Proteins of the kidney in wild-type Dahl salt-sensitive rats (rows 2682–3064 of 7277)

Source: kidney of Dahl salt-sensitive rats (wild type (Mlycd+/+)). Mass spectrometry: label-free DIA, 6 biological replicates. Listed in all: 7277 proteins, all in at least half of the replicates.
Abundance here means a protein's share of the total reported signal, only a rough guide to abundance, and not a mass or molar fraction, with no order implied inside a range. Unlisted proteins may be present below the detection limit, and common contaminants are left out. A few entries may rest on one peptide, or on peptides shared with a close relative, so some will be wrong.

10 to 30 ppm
A0A8I5ZQE4
A0A8I5ZVU1
A0A8I5ZZ89
A0A8I6A9K9
A0A8I6ACW6
A0A8I6GHU4
A0A8I6GM17
A0A8I6GM43
A1cf – APOBEC1 complementation factor [Q923K9]
Aak1 – AP2-associated protein kinase 1 [P0C1X8]
Abcf2 – ATP binding cassette subfamily F member 2 [A0A096MIV5]
Abcg3l3 – ATP-binding cassette, subfamily G (WHITE), member 3-like 3 [A0A8I6ACK9]
Abhd4 – (Lyso)-N-acylphosphatidylethanolamine lipase [A0A8I6ADA8]
Acsm5 – Acyl-coenzyme A synthetase ACSM5, mitochondrial [Q6AYT9]
Adgrg1 – Adhesion G-protein coupled receptor G1 [Q8K3V3]
Adnp – Activity-dependent neuroprotector homeobox protein [Q9JKL8]
Agfg1 – Arf-GAP domain and FG repeat-containing protein 1 [Q4KLH5]
Agk – Acylglycerol kinase, mitochondrial [D3Z9L0]
Akap1 – A-kinase anchor protein 1, mitochondrial [O88884]
Alcam – CD166 antigen [O35112]
Aldh3b2 – Aldehyde dehydrogenase [A0A8I6AKN2]
Anapc5 – Anaphase-promoting complex subunit 5 [A1L1K3]
Ankrd44 – Ankyrin repeat domain 44 [A0A8I6AGL0]
Ano6 – Anoctamin [A0A8I6AA94]
App – Amyloid-beta precursor protein [P08592]
Arhgef1 – Rho guanine nucleotide exchange factor 1 [Q9Z1I6]
Arih1 – E3 ubiquitin-protein ligase ARIH1 [D3ZXL1]
Arl6 – ADP-ribosylation factor-like protein 6 [B1WC73]
Armc8 – Armadillo repeat-containing protein 8 [F1M943]
Arpp19 – cAMP-regulated phosphoprotein 19 [Q712U5]
Arvcf – Splicing regulator ARVCF [B4F7F3]
Atp11c – Phospholipid-transporting ATPase [A0A8I5ZV31]
Atp1b3 – Sodium/potassium-transporting ATPase subunit beta-3 [Q63377]
Avl9 – AVL9 cell migration associated [A0A8I5ZNY0]
B1WC56
B2RYF6
B2RYN3
B2RYT4
Birc6 – Dual E2 ubiquitin-conjugating enzyme/E3 ubiquitin-protein ligase BIRC6 [A0A0G2JZ53]
Bloc1s3 – Biogenesis of lysosome-related organelles complex 1 subunit 3 [D4A3V6]
Bltp3a – Bridge-like lipid transfer protein family member 3A [A0A8I6A3T8]
Bmp2k – non-specific serine/threonine protein kinase [A0A8I6GK59]
Bok – Bcl-2-related ovarian killer protein [Q792S6]
Bola1 – BolA-like protein 1 [Q06C60]
Braf – non-specific serine/threonine protein kinase [A0A8I6ATH0]
Btaf1 – B-TFIID TATA-box binding protein associated factor 1 [A0A8I5ZQD2]
Btd – Biotinidase [Q5FVF9]
C1galt1 – Glycoprotein-N-acetylgalactosamine 3-beta-galactosyltransferase 1 [Q9JJ05]
Cavin2 – Caveolae-associated protein 2 [Q66H98]
Cc2d1b – Coiled-coil and C2 domain-containing protein 1B [Q5FVK6]
Ccdc136 – Coiled-coil domain containing 136 [D4AAR7]
Ccdc91 – Coiled-coil domain-containing protein 91 [Q6AY97]
Cd1d – Antigen-presenting glycoprotein CD1d [Q63493]
Cdh6 – Cadherin-6 [P55280]
Cdipt – CDP-diacylglycerol--inositol 3-phosphatidyltransferase [P70500]
Cdk18 – Cyclin-dependent kinase 18 [O35832]
Cgn – Cingulin [A0A8I6A4L9]
Chmp1b2 – Charged multivesicular body protein 1B2 [G3V6A6]
Ciao2b – Cytosolic iron-sulfur assembly component 2B [D3Z8Q7]
Ciao3 – Cytosolic iron-sulfur assembly component 3 [Q5BK18]
Cisd3 – CDGSH iron sulfur domain 3 [D3ZV37]
Clcnkb – Chloride channel protein ClC-Kb [P51802]
Clic2 – Chloride intracellular channel protein 2 [Q5M883]
Cmpk2 – UMP-CMP kinase 2, mitochondrial [D3ZC63]
Cnn2 – Calponin [D3ZRX9]
Cog5 – Conserved oligomeric Golgi complex subunit 5 [A0A0G2K9P5]
Coq10a – Coenzyme Q-binding protein COQ10 homolog B, mitochondrial [A0A0G2JYY6]
Cpd – Carboxypeptidase D [Q9JHW1]
Cpne1 – Copine-1 [D4A1R8]
Cpsf6 – Cleavage and polyadenylation specificity factor subunit 6 [D3ZPL1]
Cpsf7 – Cleavage and polyadenylation specificity factor subunit 7 [Q5XI29]
Crot – Peroxisomal carnitine O-octanoyltransferase [P11466]
Ctso – Cathepsin O [A0A8I6APT4]
Cul1 – Cullin-1 [A0A8I5Y0H0]
Cul2 – Cullin 2 [A0A8I6G8I6]
Cul3 – Cullin-3 [B5DF89]
Cux1 – Homeobox protein cut-like 1 [P53565]
Cwf19l1 – CWF19-like protein 1 [D3Z863]
Cyp4a10 – Cytochrome P450 4A10 [P08516]
Cyrib – CYFIP related Rac1 interactor B [A0A0G2JXI6]
D4A2C6
Dbn1 – Drebrin [Q07266]
Ddi2 – DNA damage inducible 1 homolog 2 [A0A8I5Y0Y2]
Ddx46 – Probable ATP-dependent RNA helicase DDX46 [Q62780]
Dennd3 – DENN domain containing 3 [D4A2H4]
Dhcr7 – 7-dehydrocholesterol reductase [Q9Z2Z8]
Dis3 – DIS3 homolog, exosome endoribonuclease and 3'-5' exoribonuclease [F7EPZ4]
Dmpk – non-specific serine/threonine protein kinase [A0A8I6ANX6]
Dnajc10 – DnaJ homolog subfamily C member 10 [Q498R3]
Dnajc12 – DnaJ homolog subfamily C member 12 [Q925T0]
Dnajc2 – DnaJ homolog subfamily C member 2 [Q7TQ20]
Dnajc8 – DnaJ homolog subfamily C member 8 [Q642C0]
Dnase2 – Deoxyribonuclease-2-alpha [Q9QZK8]
Dpy19l1 – Protein C-mannosyl-transferase DPY19L1 [D4AD75]
Dpy30 – Protein dpy-30 homolog [Q8K3E7]
Dst – Dystonin [A0A8I5ZQD4]
Dtnbp1 – Dysbindin [Q5M834]
Dut – Deoxyuridine 5'-triphosphate nucleotidohydrolase [P70583]
Eif2b1 – Translation initiation factor eIF2B subunit alpha [Q64270]
Elmod2 – ELMO domain containing 2 [D3ZNV6]
Emc3 – ER membrane protein complex subunit 3 [Q5U2V8]
Emc4 – ER membrane protein complex subunit 4 [D4A0W1]
Enah – Protein enabled homolog [A0A8I5Y4S4]
Engase – mannosyl-glycoprotein endo-beta-N-acetylglucosaminidase [D4AE03]
Enoph1 – Enolase-phosphatase E1 [Q5PPH0]
Enpp3 – Ectonucleotide pyrophosphatase/phosphodiesterase family member 3 [P97675]
ENSRNOG00000068816 – Large ribosomal subunit protein mL50 [A0A8I6AF38]
ENSRNOG00000069815 – RRM domain-containing protein [A0A8I5Y7P1]
Epb41l1 – Band 4.1-like protein 1 [Q9WTP0]
Eri3 – ERI1 exoribonuclease family member 3 [M0R8C5]
Erlec1 – Endoplasmic reticulum lectin [D3ZF97]
Esyt2 – Extended synaptotagmin-2 [D3ZJ32]
Etfrf1 – Electron transfer flavoprotein regulatory factor 1 [D4AD58]
Fam50a – Family with sequence similarity 50, member A [G3V9M8]
Fbxo4 – F-box only protein 4 [D3ZIH4]
Fen1 – Flap endonuclease 1 [Q5XIP6]
Fhit – Bis(5'-adenosyl)-triphosphatase [Q9JIX3]
Flii – FLII, actin remodeling protein [F7F0E5]
Fmo5 – Flavin-containing monooxygenase 5 [Q8K4C0]
Foxred1 – FAD-dependent oxidoreductase domain-containing protein 1 [D3ZEH2]
G3V985
Galns – N-acetylgalactosamine-6-sulfatase [Q32KJ6]
Galnt2 – Polypeptide N-acetylgalactosaminyltransferase [A0A8I6AU26]
Gamt – Guanidinoacetate N-methyltransferase [P10868]
Gla – Alpha-galactosidase [D3ZJF9]
Gmppa – Mannose-1-phosphate guanylyltransferase regulatory subunit alpha [Q5XIC1]
Gnaq – Guanine nucleotide-binding protein G(q) subunit alpha [P82471]
Golga7 – Golgin subfamily A member 7 [Q6AYQ1]
Gpx7 – Glutathione peroxidase [D3ZQI1]
Gripap1 – GRIP1-associated protein 1 [Q9JHZ4]
Grk2 – Beta-adrenergic receptor kinase 1 [P26817]
Gsk3b – Glycogen synthase kinase-3 beta [P18266]
H1f10 – H1.10 linker histone [D3ZIX4]
Hibch – 3-hydroxyisobutyryl-CoA hydrolase, mitochondrial [Q5XIE6]
Hltf – Helicase-like transcription factor [A0A8I6AF43]
Hnrnpul1 – Heterogeneous nuclear ribonucleoprotein U-like 1 [D4A962]
Hook1 – Hook microtubule-tethering protein 1 [D3ZB48]
Htra1 – Serine protease HTRA1 [Q9QZK5]
Htt – Huntingtin [P51111]
Huwe1 – E3 ubiquitin-protein ligase HUWE1 [P51593]
Ift140 – Intraflagellar transport protein 140 homolog [F1LY69]
Ilvbl – 2-hydroxyacyl-CoA lyase 2 [D4ACG2]
Inpp5e – Phosphatidylinositol polyphosphate 5-phosphatase type IV [Q9WVR1]
Irf2bpl – Probable E3 ubiquitin-protein ligase IRF2BPL [Q5EIC4]
Isyna1 – Inositol-3-phosphate synthase 1 [Q6AYK3]
Itga3 – Integrin alpha-3 [D3ZCG9]
Jam3 – Junctional adhesion molecule C [Q68FQ2]
Kank2 – KN motif and ankyrin repeat domain-containing protein 2 [D3ZD05]
Kank3 – KN motif and ankyrin repeat domains 3 [F7FCJ4]
Kbtbd11 – Kelch repeat and BTB domain containing 11 [D4A5J1]
Klc1 – Kinesin light chain 1 [P37285]
Kpna4 – Karyopherin subunit alpha 4 [F7FQB8]
Lamtor2 – Late endosomal/lysosomal adaptor, MAPK and MTOR activator 2 [A0A1B0GWT7]
Larp4 – La ribonucleoprotein 4 [A0A8I5ZLN6]
Larp7 – La-related protein 7 [Q5XI01]
Lgals3 – Galectin-3 [P08699]
Lipa – Lysosomal acid lipase/cholesteryl ester hydrolase [Q64194]
LOC100361008 – Cytochrome c oxidase subunit 5A, mitochondrial [A0A8I6A0L0]
LOC108350588 – Large ribosomal subunit protein uL14 [A0A8I5Y4M0]
LOC134480579 – Large ribosomal subunit protein eL21 [D3ZPN7]
Lrp1 – Prolow-density lipoprotein receptor-related protein 1 [G3V928]
Lrrc8a – Volume-regulated anion channel subunit LRRC8A [Q4V8I7]
Lss – Lanosterol synthase [P48450]
Lyrm7 – Complex III assembly factor LYRM7 [B4F7A1]
Lzic – Protein LZIC [Q5PQN7]
Magoh – Protein mago nashi homolog [Q27W02]
Maip1 – m-AAA protease-interacting protein 1, mitochondrial [Q6AY04]
Man2c1 – Alpha-mannosidase 2C1 [P21139]
Maob – Amine oxidase [flavin-containing] B [P19643]
Map2k6 – mitogen-activated protein kinase kinase [Q925D6]
Map3k5 – mitogen-activated protein kinase kinase kinase [A0A8I6AEL0]
Mark2 – Serine/threonine-protein kinase MARK2 [O08679]
Mbd2 – Methyl-CpG binding domain protein 2 [D4A986]
Mbd3 – Methyl-CpG binding domain protein 3 [F7EY92]
Mblac2 – Acyl-coenzyme A thioesterase MBLAC2 [D4A249]
Mcrip2 – MAPK regulated co-repressor interacting protein 2 [A0A8I6A8M7]
Mcu – Calcium uniporter protein [A0A0G2K059]
Me2 – Malic enzyme [D3ZJH9]
Metap2 – Methionine aminopeptidase 2 [P38062]
Mfge8 – Lactadherin [P70490]
Mmaa – Metabolism of cobalamin associated A [D3ZNY3]
Mospd2 – Motile sperm domain-containing protein 2 [A0A0G2K8D1]
Mrpl1 – Mitochondrial ribosomal protein L1 [A0A0G2JUV4]
Mrpl14 – Large ribosomal subunit protein uL14m [Q7M0E7]
Mrpl16 – Large ribosomal subunit protein uL16m [Q5M818]
Mrpl19 – Large ribosomal subunit protein bL19m [D4A4A9]
Mrpl55 – Mitochondrial ribosomal protein L55 [A0A8I5ZK26]
Mrps18b – Small ribosomal subunit protein mS40 [F6Q5K7]
Mrps21 – Mitochondrial ribosomal protein S21 [B2RYT0]
Mrps26 – Small ribosomal subunit protein mS26 [Q9EPJ3]
Mrps30 – Mitochondrial ribosomal protein S30 [A0A8I6AUY4]
Mrtfb – Myocardin related transcription factor B [A0A8I6A7A3]
Mta2 – Metastasis associated 1 family, member 2 [F7F888]
Mta3 – Metastasis associated 1 family, member 3 [A0A8I5ZYK6]
Mtch1 – Mitochondrial carrier homolog 1 [B0BN30]
Mtfr1l – Mitochondrial fission regulator 1-like [Q5XII9]
Mug1 – Murinoglobulin-1 [Q03626]
Myo5a – Unconventional myosin-Va [Q9QYF3]
Naa35 – N-alpha-acetyltransferase 35, NatC auxiliary subunit [Q6DKG0]
Naa50 – N-alpha-acetyltransferase 50 [A0A8I5ZQ10]
Naglu – Alpha-N-acetylglucosaminidase [D3ZZL3]
Nat8f1 – N-acetyltransferase 8F1 [Q9QXT4]
Nceh1 – Neutral cholesterol ester hydrolase 1 [B2GV54]
Nckap1 – Nck-associated protein 1 [P55161]
Ndrg2 – Protein NDRG2 [Q8VBU2]
Ndufaf5 – Arginine-hydroxylase NDUFAF5, mitochondrial [B2GV71]
Ndufb1 – NADH dehydrogenase [ubiquinone] 1 beta subcomplex subunit 1 [P0DN35]
Necap1 – Adaptin ear-binding coat-associated protein 1 [P69682]
Necap2 – Adaptin ear-binding coat-associated protein 2 [Q6P756]
Nek7 – Serine/threonine-protein kinase Nek7 [D3ZBE5]
Niban1 – Protein Niban 1 [Q9ESN0]
Nop2 – Nucleolar protein 1 [D4ACW1]
Nop58 – Nucleolar protein 58 [Q9QZ86]
Nox4 – NADPH oxidase 4 [Q924V1]
Npc2 – NPC intracellular cholesterol transporter 2 [A0A8I6AWS0]
Nploc4 – Nuclear protein localization protein 4 homolog [Q9ES54]
Nt5c2 – Cytosolic purine 5'-nucleotidase [D3ZMY7]
Nudt16l1 – Tudor-interacting repair regulator protein [A0A8I6A320]
Nudt3 – Diphosphoinositol polyphosphate phosphohydrolase 1 [Q566C7]
Nup107 – Nuclear pore complex protein Nup107 [P52590]
Nup62 – Nuclear pore glycoprotein p62 [P17955]
Nup88 – Nuclear pore complex protein Nup88 [O08658]
Nup98 – Nuclear pore complex protein Nup98-Nup96 [P49793]
Ogn – Mimecan [D3ZVB7]
Osbpl9 – Oxysterol-binding protein [F1LRE5]
Pacsin1 – Protein kinase C and casein kinase substrate in neurons protein 1 [Q9Z0W5]
Papln – Papilin, proteoglycan-like sulfated glycoprotein [A0A8I5XVK6]
Pars2 – Probable proline--tRNA ligase, mitochondrial [Q5M7W7]
Patj – InaD-like protein [F1MAD2]
Pcnp – PEST proteolytic signal-containing nuclear protein [Q7TP40]
Pctp – Phosphatidylcholine transfer protein [P53809]
Pdcl3 – Phosducin-like protein 3 [Q4KLJ8]
Pde1b – Dual specificity calcium/calmodulin-dependent 3',5'-cyclic nucleotide phosphodiesterase 1B [Q01066]
Pdlim4 – PDZ and LIM domain protein 4 [P36202]
Pdxp – Chronophin [Q8VD52]
Pea15 – Astrocytic phosphoprotein PEA-15 [Q5U318]
Pef1 – Peflin [Q641Z8]
Pex11a – Peroxisomal membrane protein 11A [O70597]
Phactr4 – Phosphatase and actin regulator 4 [A0A8I6AJP4]
Phyhipl – Phytanoyl-CoA hydroxylase-interacting protein-like [Q6AYN4]
Pik3r4 – Phosphoinositide 3-kinase regulatory subunit 4 [P0C0R5]
Pkn1 – Serine/threonine-protein kinase N1 [Q63433]
Pkp3 – Plakophilin-3 [A0A8I5YBE4]
Plbd2 – Putative phospholipase B-like 2 [Q4QQW8]
Plcb3 – 1-phosphatidylinositol 4,5-bisphosphate phosphodiesterase beta-3 [Q99JE6]
Plekha5 – Pleckstrin homology domain containing A5 [E9PTG5]
Plekhf2 – Pleckstrin homology domain-containing family F member 2 [B1WBV4]
Plekhg3 – Pleckstrin homology and RhoGEF domain containing G3 [D3ZA21]
Plekhg5 – Pleckstrin homology domain-containing family G member 5 [Q6RFZ7]
Pllp – Plasmolipin [P47987]
Pofut1 – GDP-fucose protein O-fucosyltransferase 1 [Q6EV70]
Polr2a – DNA-directed RNA polymerase subunit [D4A5A6]
Pon3 – Serum paraoxonase/lactonase 3 [Q68FP2]
Ppp2r5d – Serine/threonine-protein phosphatase 2A 56 kDa regulatory subunit [A0A8I6A6K6]
Ppp3r1 – Calcineurin subunit B type 1 [P63100]
Prkaa1 – 5'-AMP-activated protein kinase catalytic subunit alpha-1 [P54645]
Prkag2 – Protein kinase AMP-activated non-catalytic subunit gamma 2 [A0A140UHX4]
Prp4k – Serine/threonine-protein kinase PRP4 homolog [Q5RKH1]
Psmb5 – Proteasome subunit beta type-5 [P28075]
Ptdss2 – Phosphatidylserine synthase 2 [B2GV22]
Ptges – Prostaglandin E synthase [Q9JHF3]
Ptk7 – Inactive tyrosine-protein kinase 7 [A0A8I6ALM9]
Ptrhd1 – peptidyl-tRNA hydrolase [D3ZBG6]
Pus10 – tRNA pseudouridine(55) synthase [A0A0G2K0U8]
Q4KLH7
Q5M951 – UPF0688 protein C1orf174 homolog
Q5U2U8
Q5XIL4
Q642A9
Q6AYA7
Qng1 – Queuosine 5'-phosphate N-glycosylase/hydrolase [F7FM32]
Rab13 – Ras-related protein Rab-13 [P35286]
Rab3gap2 – Rab3 GTPase-activating protein non-catalytic subunit [Q5U1Z0]
Rab8a – Ras-related protein Rab-8A [P35280]
Rad51ap2 – RAD51 associated protein 2 [M0R7M4]
Ralbp1 – RalA-binding protein 1 [Q62796]
Rasip1 – Ras-interacting protein 1 [A0A8L2QHS0]
Rb1cc1 – RB1-inducible coiled-coil protein 1 [D3ZHK4]
Rbks – Ribokinase [A0A8I6G4T5]
Rbm5 – RNA-binding protein 5 [B2GV05]
Rbpms – RNA-binding protein with multiple splicing [A0A8I6G705]
Rcn3 – Reticulocalbin-3 [I6L9G5]
Rcsd1 – RCSD domain containing 1 [A0A8I5YCC4]
Reep3 – Receptor accessory protein 3 [A0A8I5ZZG2]
Rela – RELA proto-oncogene, NF-kB subunit [A0A8I6A5H5]
Rer1 – Protein RER1 [Q498C8]
Ro60 – RNA-binding protein RO60 [D3ZRN5]
Rptor – Regulatory associated protein of MTOR, complex 1 [D3ZDU2]
Rras – Ras-related protein R-Ras [D3Z8L7]
Sat2 – Spermidine/spermine N1-acetyltransferase family member 2 [A0A0G2K1J8]
Scfd1 – Sec1 family domain-containing protein 1 [Q62991]
Sdf2 – Stromal cell derived factor 2 [D4A4H5]
Sdr39u1 – Short chain dehydrogenase/reductase family 39U, member 1 [D3ZYY0]
Sec62 – Translocation protein SEC62 [Q7TP42]
Selenot – Thioredoxin reductase-like selenoprotein T [Q1H5H1]
Septin4 – Septin-4 [A0A096MJN4]
Serpinb5 – Serpin B5 [P70564]
Sgpp1 – Sphingosine-1-phosphate phosphatase 1 [Q99P55]
Sh3gl1 – Endophilin-A2 [O35964]
Sh3kbp1 – SH3 domain-containing kinase-binding protein 1 [Q925Q9]
Sh3tc1 – SH3 domain and tetratricopeptide repeats 1 [D3ZLQ9]
Sirpa – Tyrosine-protein phosphatase non-receptor type substrate 1 [P97710]
Slc17a3 – Solute carrier family 17 member 3 [E9PTR8]
Slc17a5 – Sialin [Q5Q0U0]
Slc25a1 – Tricarboxylate transport protein, mitochondrial [P32089]
Slc25a24 – Solute carrier family 25 member 24 [F7EXY7]
Slc25a42 – Mitochondrial coenzyme A transporter SLC25A42 [P0C546]
Slc27a1 – Long-chain fatty acid transport protein 1 [P97849]
Slc28a1 – Sodium/nucleoside cotransporter 1 [Q62674]
Slc38a7 – Sodium-coupled neutral amino acid transporter 7 [Q6JWR2]
Slc9a3 – Sodium/hydrogen exchanger 3 [P26433]
Slfn5 – Schlafen family member 5 [A0A096MK60]
Smad3 – Mothers against decapentaplegic homolog 3 [P84025]
Smap2 – Small ArfGAP2 [A0A8J8XM71]
Smarce1 – SWI/SNF-related matrix-associated actin-dependent regulator of chromatin subfamily E member 1 [Q56A18]
Snapin – SNARE-associated protein Snapin [P60192]
Snrpa1 – Small nuclear ribonucleoprotein polypeptide A' [D3ZZR5]
Snrpb2 – Small nuclear ribonucleoprotein polypeptide B2 [B5DEQ4]
Snx18 – Sorting nexin [D3ZZ38]
Snx29 – Sorting nexin 29 [D3ZMN5]
Snx7 – Sorting nexin 7 [F7EXP7]
Sorl1 – Sortilin-related receptor [P0DSP1]
Spon1 – Spondin-1 [P35446]
Spp1 – Osteopontin [P08721]
Sptlc1 – Serine palmitoyltransferase 1 [D4A2H2]
Stim1 – Stromal interaction molecule 1 [P84903]
Stk38l – non-specific serine/threonine protein kinase [A4GW50]
Strn – Striatin [P70483]
Strn3 – Striatin-3 [P58405]
Stx5 – Syntaxin-5 [Q08851]
Synrg – Synergin gamma [Q9JKC9]
Szrd1 – SUZ RNA-binding domain-containing [Q5XIA2]
Tamm41 – Phosphatidate cytidylyltransferase, mitochondrial [D3ZKT0]
Tapbp – TAP binding protein [A0A8I5ZLY7]
Tbc1d9b – TBC1 domain family member 9B [F1LRL4]
Tbl2 – Transducin beta-like protein 2 [M0RCS2]
Tcn2 – Transcobalamin-2 [Q9R0D6]
Tex2 – Testis expressed 2 [G3V9L1]
Tfb1m – Dimethyladenosine transferase 1, mitochondrial [Q811P6]
Tha1 – Threonine aldolase 1 [M0R6H1]
Thbs1 – Thrombospondin-1 [A0A0G2JV24]
Them7 – Thioesterase superfamily member 7 [A0A0G2JYZ9]
Thoc6 – THO complex subunit 6 homolog [Q6AY87]
Tial1 – Nucleolysin TIAR [Q5BJN3]
Timm23 – Mitochondrial import inner membrane translocase subunit TIM23 [A0A8I6A2G5]
Tmppe – Transmembrane protein with metallophosphoesterase domain [A0A8I6A1H4]
Tmtc3 – dolichyl-phosphate-mannose--protein mannosyltransferase [D3ZUJ8]
Tmx3 – Protein disulfide-isomerase TMX3 [M0R402]
Tns3 – Tensin 3 [A0A8I6A502]
Tnxb – Tenascin XB [A0A8I6AJ44]
Tomm34 – Mitochondrial import receptor subunit TOM34 [Q3KRD5]
Trappc2l – Trafficking protein particle complex subunit 2-like protein [B2RYU6]
Triobp – TRIO and F-actin binding protein [A0A0G2K1P8]
Trmu – Mitochondrial tRNA-specific 2-thiouridylase 1 [B1WC37]
Trpv4 – Transient receptor potential cation channel subfamily V member 4 [Q9ERZ8]
Tsc22d1 – TSC22 domain family protein 1 [P62501]
Ttc19 – Tetratricopeptide repeat protein 19, mitochondrial [D4A6D7]
Ttc21b – Tetratricopeptide repeat domain 21B [A0A8I6GBB8]
Ttn – Titin [A0A8I5ZUN3]
U2surp – U2 snRNP-associated SURP motif-containing protein [A0A8I5ZXP5]
Ube2r2 – Ubiquitin-conjugating enzyme E2R 2 [A0A8J8Y4N8]
Ube2z – Ubiquitin-conjugating enzyme E2 Z [Q3B7D1]
Ube3c – Ubiquitin-protein ligase E3C [D3ZHB7]
Ube4a – Ubiquitin conjugation factor E4 A [Q6P7A2]
Ubxn4 – UBX domain-containing protein 4 [Q5HZY0]
Ugt1a7 – UDP-glucuronosyltransferase 1A7 [Q64633]
Uqcc1 – Ubiquinol-cytochrome c reductase complex assembly factor 1 [Q32Q54]
Uqcrh – Cytochrome b-c1 complex subunit 6, mitochondrial [Q5M9I5]
Usp24 – ubiquitinyl hydrolase 1 [F1LSM0]
Vasp – Vasodilator-stimulated phosphoprotein [F7EWC1]
Vps11 – Vacuolar protein sorting-associated protein 11 homolog [D3ZTB4]
Vps33a – Vacuolar protein sorting-associated protein 33A [Q63615]
Vps51 – Vacuolar protein sorting-associated protein 51 homolog [F1M4I4]
Vps52 – Vacuolar protein sorting-associated protein 52 homolog [O55166]
Wasl – Actin nucleation-promoting factor WASL [O08816]
Wdr48 – WD repeat-containing protein 48 [A0A8I6AA52]
Wfs1 – Wolframin ER transmembrane glycoprotein [E9PT53]
Zdhhc13 – Palmitoyltransferase [E9PU37]
Zfp326 – DBIRD complex subunit ZNF326 [A0A096MKE5]
Zg16 – Zymogen granule membrane protein 16 [Q8CJD3]
Znrd2 – Zinc ribbon domain containing 2 [D3ZG88]
Znrf2 – E3 ubiquitin-protein ligase ZNRF2 [M0RBD9]
Zyx – Zyxin [D4A7U1]